# Ubiquitin-conjugating enzyme E2G 2 (Ube2g2), Rattus norvegicus [B2RYD0]

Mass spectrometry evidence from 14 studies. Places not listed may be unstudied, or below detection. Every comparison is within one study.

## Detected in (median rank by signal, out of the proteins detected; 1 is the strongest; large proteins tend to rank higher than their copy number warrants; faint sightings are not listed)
NR8383 cells: no. 2300 of 6000 (1 study)
kidney: no. 2900 of 7600 (2 studies, 2500 to 3300)
liver: no. 2700 of 5900 (2 studies, 2400 to 3000)
heart: no. 2900 of 6500 (2 studies, 2300 to 3500)
cardiomyocytes: no. 2300 of 4000 (1 study)
kidney tubules: no. 3000 of 5900 (1 study)
testis: no. 3300 of 5600 (1 study)
bone marrow mesenchymal stromal cells: no. 3900 of 7300 (1 study)
frontal cortex: no. 3800 of 6700 (1 study)
hippocampus: no. 5400 of 8500 (2 studies, 5400 to 5500)
INS-1E cells: no. 6400 of 10000 (1 study)

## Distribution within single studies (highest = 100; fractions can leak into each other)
fractions of INS-1E cells: membranes 100, whole 21, nucleus 15

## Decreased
membrane-enriched fraction of rat L6 myoblast cell line differentiated into myotubes; 7-day myotubes vs undifferentiated myoblasts: 1.4-fold (n=3)

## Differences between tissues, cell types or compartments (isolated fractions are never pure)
Rattus norvegicus INS-1E cells; membrane fraction vs total lysate: 3.4-fold higher (n=3)
Rattus norvegicus; tubules vs glomeruli, after ex vivo perifusion: 2500-fold higher (n=3)